== CELE_Y43F4B.5 (Phosphoglucomutase-2) in Caenorhabditis elegans [O45934] ==

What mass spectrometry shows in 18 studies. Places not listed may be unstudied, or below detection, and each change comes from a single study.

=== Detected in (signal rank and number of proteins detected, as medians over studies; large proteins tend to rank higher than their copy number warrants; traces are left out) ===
dauer larva  #260 of 3100 (1 study)
whole animal  #350 of 4100 (2 studies, 130 to 570)
larva  #320 of 3300 (1 study)
whole body  #440 of 4700 (5 studies, 180 to 930)
gonad  #330 of 2500 (1 study)
whole organism  #480 of 3800 (3 studies, 420 to 490)
young adult  #550 of 4900 (3 studies, 480 to 640)
whole body (Caenorhabditis elegans with Salmonella enterica)  #180 of 320 (1 study)
intestine  #640 of 2100 (1 study)
germline  #430 of 720 (1 study)
adult worm  #780 of 2100 (1 study)

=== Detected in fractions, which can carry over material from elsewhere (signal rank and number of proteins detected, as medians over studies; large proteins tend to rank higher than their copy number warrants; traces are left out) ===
whole-animal lysate, soluble fraction  #320 of 4000 (1 study)
whole-animal lysate, insoluble fraction  #290 of 2700 (1 study)

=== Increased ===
day 5 vs day 1 of adulthood, wild type [whole adult C. elegans worms]: 2x (n=4)
daf-2(e1370) vs wild type, both at day 15 of adulthood [whole adult C. elegans worms]: 2x (n=4)

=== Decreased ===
adult day 10 vs adult day 5 [single whole adult Caenorhabditis elegans worms]: 2.1x (n=10)